== Proteome of human HEK293T cells transfected with a control fluorescent-timer plasmid [1-220 of 2643] ==

Human HEK293T cells, an embryonic kidney-derived line carrying the SV40 large T antigen, were transfected with a pcDNA3.4 plasmid encoding a fluorescent Timer protein. The plasmid served as a negative control in a study of POLGARF, a small protein encoded by an alternative reading frame upstream of and partly overlapping the POLG coding sequence. Cells were collected 48 hours after transfection, lysed by sonication in a mild detergent lysis buffer, and the lysate was digested with trypsin.

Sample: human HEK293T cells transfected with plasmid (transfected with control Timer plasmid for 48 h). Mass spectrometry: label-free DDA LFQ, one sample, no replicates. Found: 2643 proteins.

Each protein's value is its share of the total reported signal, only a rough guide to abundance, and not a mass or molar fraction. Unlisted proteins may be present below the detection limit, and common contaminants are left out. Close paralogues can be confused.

Actin, cytoplasmic 2 (ACTG1): 2.1%; Heat shock protein HSP 90-beta (HSP90AB1): 1.7%; Heat shock 70 kDa protein 1B (HSPA1B/HSPA1A): 1.4%; Alpha-enolase (ENO1): 1.2%; Tubulin beta-4B chain (TUBB4B): 1%; Tubulin alpha-1B chain (TUBA1B): 1%; Elongation factor 2 (EEF2): 1%; Pyruvate kinase PKM (PKM): 0.96%; Heat shock cognate 71 kDa protein (HSPA8): 0.95%; 60 kDa heat shock protein, mitochondrial (HSPD1): 0.81%; 14-3-3 protein epsilon (YWHAE): 0.77%; L-lactate dehydrogenase B chain (LDHB): 0.73%; Elongation factor 1-alpha 1 (EEF1A1/EEF1A1P5): 0.73%; L-lactate dehydrogenase A chain (LDHA): 0.72%; Creatine kinase B-type (CKB): 0.72%; Fatty acid synthase (FASN): 0.71%; Heat shock protein HSP 90-alpha (HSP90AA1): 0.7%; Peptidyl-prolyl cis-trans isomerase A (PPIA): 0.68%; 10 kDa heat shock protein, mitochondrial (HSPE1): 0.59%; Peroxiredoxin-1 (PRDX1): 0.58%.
Ubiquitin-like modifier-activating enzyme 1 (UBA1): 0.57%; Elongation factor 1-gamma (EEF1G): 0.56%; Fructose-bisphosphate aldolase A (ALDOA): 0.55%; Triosephosphate isomerase (TPI1): 0.55%; Eukaryotic initiation factor 4A-I (EIF4A1): 0.52%; Endoplasmic reticulum chaperone BiP (HSPA5): 0.51%; Glyceraldehyde-3-phosphate dehydrogenase (GAPDH): 0.49%; Myosin-9 (MYH9): 0.49%; Stress-induced-phosphoprotein 1 (STIP1): 0.48%; Nucleoside diphosphate kinase B (NME2): 0.46%; Heterogeneous nuclear ribonucleoprotein U (HNRNPU): 0.44%; 14-3-3 protein zeta/delta (YWHAZ): 0.43%; Peroxiredoxin-6 (PRDX6): 0.43%; Profilin-1 (PFN1): 0.43%; D-3-phosphoglycerate dehydrogenase (PHGDH): 0.42%; Endoplasmin (HSP90B1): 0.41%; Stress-70 protein, mitochondrial (HSPA9): 0.4%; Phosphoglycerate kinase 1 (PGK1): 0.39%; Transitional endoplasmic reticulum ATPase (VCP): 0.39%; Heterogeneous nuclear ribonucleoprotein A1 (HNRNPA1/HNRNPA1L2): 0.38%.
Vimentin (VIM): 0.37%; T-complex protein 1 subunit gamma (CCT3): 0.37%; Nucleophosmin (NPM1): 0.37%; Clathrin heavy chain 1 (CLTC): 0.36%; Heterogeneous nuclear ribonucleoprotein K (HNRNPK): 0.35%; T-complex protein 1 subunit beta (CCT2): 0.35%; Malate dehydrogenase, mitochondrial (MDH2): 0.32%; Alpha-actinin-4 (ACTN4): 0.32%; Eukaryotic translation initiation factor 5A-1 (EIF5A/EIF5AL1): 0.31%; Cofilin-1 (CFL1): 0.31%; C-1-tetrahydrofolate synthase, cytoplasmic (MTHFD1): 0.31%; Transketolase (TKT): 0.31%; T-complex protein 1 subunit theta (CCT8): 0.3%; Neutral alpha-glucosidase AB (GANAB): 0.3%; Bifunctional glutamate/proline--tRNA ligase (EPRS1): 0.29%; Heterogeneous nuclear ribonucleoproteins A2/B1 (HNRNPA2B1): 0.29%; Cytoplasmic dynein 1 heavy chain 1 (DYNC1H1): 0.29%; X-ray repair cross-complementing protein 6 (XRCC6): 0.28%; Nuclear autoantigenic sperm protein (NASP): 0.28%; Calreticulin (CALR): 0.27%.
Nucleolin (NCL): 0.27%; Inosine-5'-monophosphate dehydrogenase 2 (IMPDH2): 0.27%; Protein disulfide-isomerase (P4HB): 0.27%; T-complex protein 1 subunit delta (CCT4): 0.27%; Elongation factor Tu, mitochondrial (TUFM): 0.27%; Protein disulfide-isomerase A4 (PDIA4): 0.27%; T-complex protein 1 subunit epsilon (CCT5): 0.26%; Bifunctional purine biosynthesis protein ATIC (ATIC): 0.26%; Phosphoglycerate mutase 1 (PGAM1): 0.26%; Polyadenylate-binding protein 1 (PABPC1): 0.26%; Annexin A5 (ANXA5): 0.26%; ATP-citrate synthase (ACLY): 0.25%; Plastin-3 (PLS3): 0.25%; Exportin-2 (CSE1L): 0.25%; Complement component 1 Q subcomponent-binding protein, mitochondrial (C1QBP): 0.24%; Tropomyosin alpha-3 chain (TPM3): 0.24%; Spectrin alpha chain, non-erythrocytic 1 (SPTAN1): 0.24%; Heat shock 70 kDa protein 4 (HSPA4): 0.24%; Small ribosomal subunit protein uS2 (RPSA): 0.24%; Protein disulfide-isomerase A3 (PDIA3): 0.24%.
Calnexin (CANX): 0.24%; T-complex protein 1 subunit zeta (CCT6A): 0.24%; T-complex protein 1 subunit alpha (TCP1): 0.22%; Phosphatidylethanolamine-binding protein 1 (PEBP1): 0.22%; Lupus La protein (SSB): 0.22%; Hsc70-interacting protein (ST13/ST13P4/ST13P5): 0.22%; Filamin-A (FLNA): 0.22%; Cytoplasmic dynein 1 light intermediate chain 1 (DYNC1LI1): 0.22%; Thioredoxin (TXN): 0.22%; Importin subunit beta-1 (KPNB1): 0.22%; GTP-binding nuclear protein Ran (RAN): 0.22%; Bifunctional phosphoribosylaminoimidazole carboxylase/phosphoribosylaminoimidazole succinocarboxamide synthetase (PAICS): 0.21%; T-complex protein 1 subunit eta (CCT7): 0.21%; Heterogeneous nuclear ribonucleoprotein D0 (HNRNPD): 0.21%; High mobility group protein B1 (HMGB1/HMGB1P1): 0.21%; Heterogeneous nuclear ribonucleoprotein M (HNRNPM): 0.2%; Nucleosome assembly protein 1-like 1 (NAP1L1): 0.2%; Glutathione S-transferase P (GSTP1): 0.2%; Inorganic pyrophosphatase (PPA1): 0.2%; Adenosylhomocysteinase (AHCY): 0.2%.
Interleukin enhancer-binding factor 3 (ILF3): 0.2%; Parkinson disease protein 7 (PARK7): 0.2%; Tubulin beta-2B chain (TUBB2B): 0.2%; Talin-1 (TLN1): 0.2%; Transgelin-2 (TAGLN2): 0.19%; Myosin-10 (MYH10): 0.19%; Probable ATP-dependent RNA helicase DDX5 (DDX5): 0.19%; Tyrosine--tRNA ligase, cytoplasmic (YARS1): 0.18%; Large ribosomal subunit protein uL4 (RPL4): 0.18%; Lactoylglutathione lyase (GLO1): 0.18%; Spectrin beta chain, non-erythrocytic 1 (SPTBN1): 0.18%; Trifunctional purine biosynthetic protein adenosine-3 (GART): 0.18%; Peptidyl-prolyl cis-trans isomerase FKBP4 (FKBP4): 0.18%; Tubulin beta chain (TUBB): 0.18%; Heterogeneous nuclear ribonucleoprotein H (HNRNPH1): 0.18%; Spliceosome RNA helicase DDX39B (DDX39B): 0.18%; Small ribosomal subunit protein uS3 (RPS3): 0.18%; DNA replication licensing factor MCM3 (MCM3): 0.17%; Eukaryotic translation initiation factor 3 subunit A (EIF3A): 0.17%; Elongation factor 1-delta (EEF1D): 0.17%.
Annexin A6 (ANXA6): 0.17%; Ubiquitin carboxyl-terminal hydrolase isozyme L1 (UCHL1): 0.17%; Vinculin (VCL): 0.17%; Eukaryotic translation initiation factor 4 gamma 1 (EIF4G1): 0.17%; Peroxiredoxin-2 (PRDX2): 0.17%; Small ribosomal subunit protein eS4, X isoform (RPS4X/RPS4Y2): 0.17%; Rab GDP dissociation inhibitor beta (GDI2): 0.17%; Acidic leucine-rich nuclear phosphoprotein 32 family member A (ANP32A): 0.17%; Moesin (MSN): 0.17%; Histone-binding protein RBBP7 (RBBP7): 0.17%; Glucose-6-phosphate isomerase (GPI): 0.16%; Activator of 90 kDa heat shock protein ATPase homolog 1 (AHSA1): 0.16%; Phosphoserine aminotransferase (PSAT1): 0.16%; Protein disulfide-isomerase A6 (PDIA6): 0.16%; Heterogeneous nuclear ribonucleoprotein A3 (HNRNPA3): 0.16%; Matrin-3 (MATR3): 0.16%; Serine hydroxymethyltransferase, mitochondrial (SHMT2): 0.16%; Glycogen phosphorylase, liver form (PYGL): 0.15%; ATP-dependent RNA helicase A (DHX9): 0.15%; Heterogeneous nuclear ribonucleoproteins C1/C2 (HNRNPC): 0.15%.
Heat shock protein 105 kDa (HSPH1): 0.15%; Filamin-B (FLNB): 0.15%; Alanine--tRNA ligase, cytoplasmic (AARS1): 0.15%; Citrate synthase, mitochondrial (CS): 0.15%; Calmodulin-3 (CALM3/CALM2/CALM1): 0.15%; DNA replication licensing factor MCM4 (MCM4): 0.14%; DNA replication licensing factor MCM7 (MCM7): 0.14%; Large ribosomal subunit protein P2 (RPLP2): 0.14%; Carbonic anhydrase 2 (CA2): 0.14%; Sodium/potassium-transporting ATPase subunit alpha-1 (ATP1A1): 0.14%; Transcription intermediary factor 1-beta (TRIM28): 0.14%; Proliferating cell nuclear antigen (PCNA): 0.14%; Adenylate kinase 2, mitochondrial (AK2): 0.14%; Isoleucine--tRNA ligase, cytoplasmic (IARS1): 0.14%; Puromycin-sensitive aminopeptidase (NPEPPS): 0.14%; Small ribosomal subunit protein RACK1 (RACK1): 0.14%; Heat shock protein 75 kDa, mitochondrial (TRAP1): 0.13%; Nuclear migration protein nudC (NUDC): 0.13%; GMP synthase [glutamine-hydrolyzing] (GMPS): 0.13%; Serine/threonine-protein phosphatase 2A 65 kDa regulatory subunit A alpha isoform (PPP2R1A): 0.13%.
Ubiquitin-ribosomal protein eL40 fusion protein (UBA52/RPS27A/UBB/…): 0.13%; Heterogeneous nuclear ribonucleoprotein F (HNRNPF): 0.13%; Methionine--tRNA ligase, cytoplasmic (MARS1): 0.13%; Heterogeneous nuclear ribonucleoprotein Q (SYNCRIP): 0.13%; Hypoxanthine-guanine phosphoribosyltransferase (HPRT1): 0.13%; Hypoxia up-regulated protein 1 (HYOU1): 0.13%; Programmed cell death 6-interacting protein (PDCD6IP): 0.13%; Calcyclin-binding protein (CACYBP): 0.13%; Leukotriene A-4 hydrolase (LTA4H): 0.13%; Elongation factor 1-beta (EEF1B2): 0.12%; Splicing factor 3B subunit 1 (SF3B1): 0.12%; Ras GTPase-activating-like protein IQGAP1 (IQGAP1): 0.12%; 6-phosphogluconate dehydrogenase, decarboxylating (PGD): 0.12%; Ras GTPase-activating protein-binding protein 1 (G3BP1): 0.12%; Exportin-1 (XPO1): 0.12%; Peptidyl-prolyl cis-trans isomerase B (PPIB): 0.12%; Importin-5 (IPO5): 0.12%; Cullin-associated NEDD8-dissociated protein 1 (CAND1): 0.12%; Aspartate--tRNA ligase, cytoplasmic (DARS1): 0.12%; Large ribosomal subunit protein eL6 (RPL6): 0.12%.
DNA replication licensing factor MCM2 (MCM2): 0.12%; Small ribosomal subunit protein eS1 (RPS3A): 0.12%; Heat shock 70 kDa protein 6 (HSPA6): 0.12%; Poly(rC)-binding protein 2 (PCBP2): 0.12%; 26S proteasome non-ATPase regulatory subunit 2 (PSMD2): 0.12%; RuvB-like 1 (RUVBL1): 0.12%; X-ray repair cross-complementing protein 5 (XRCC5): 0.12%; Ran-specific GTPase-activating protein (RANBP1): 0.12%; Far upstream element-binding protein 2 (KHSRP): 0.12%; Small ribosomal subunit protein eS12 (RPS12): 0.11%; Translationally-controlled tumor protein (TPT1): 0.11%; Arginine--tRNA ligase, cytoplasmic (RARS1): 0.11%; Splicing factor 3B subunit 2 (SF3B2): 0.11%; Glycine--tRNA ligase (GARS1): 0.11%; Asparagine synthetase [glutamine-hydrolyzing] (ASNS): 0.11%; Heterogeneous nuclear ribonucleoprotein A/B (HNRNPAB): 0.11%; Malate dehydrogenase, cytoplasmic (MDH1): 0.11%; Small ribosomal subunit protein uS5 (RPS2): 0.11%; Small ribosomal subunit protein uS15 (RPS13): 0.11%; Leucine--tRNA ligase, cytoplasmic (LARS1): 0.11%.
Poly(rC)-binding protein 1 (PCBP1): 0.11%; Small ribosomal subunit protein eS21 (RPS21): 0.11%; D-dopachrome decarboxylase (DDT/DDTL): 0.11%; RNA-binding protein FUS (FUS): 0.11%; Splicing factor, proline- and glutamine-rich (SFPQ): 0.11%; Glucosidase 2 subunit beta (PRKCSH): 0.11%; Large ribosomal subunit protein uL24 (RPL26): 0.11%; Large ribosomal subunit protein uL10 (RPLP0/RPLP0P6): 0.11%; 14-3-3 protein beta/alpha (YWHAB): 0.11%; 26S proteasome non-ATPase regulatory subunit 11 (PSMD11): 0.11%; Insulin-like growth factor 2 mRNA-binding protein 1 (IGF2BP1): 0.1%; Multifunctional protein CAD (CAD): 0.1%; Carbonyl reductase [NADPH] 1 (CBR1): 0.1%; Threonine--tRNA ligase 1, cytoplasmic (TARS1): 0.1%; Adenylyl cyclase-associated protein 1 (CAP1): 0.1%; UV excision repair protein RAD23 homolog B (RAD23B): 0.1%; Delta-1-pyrroline-5-carboxylate synthase (ALDH18A1): 0.1%; Protein SET (SET): 0.1%; 26S proteasome regulatory subunit 6B (PSMC4): 0.1%; Calumenin (CALU): 0.1%.

The most abundant proteins are cytoskeletal actin and tubulins, glycolytic enzymes such as enolase, pyruvate kinase and lactate dehydrogenase, translation elongation factors and HSP90 and HSP70 chaperones, as expected for a proliferating cultured cell line. Histones and nucleolin do not rank near the top here, which fits a mild detergent extract that favours soluble cytoplasmic proteins over chromatin.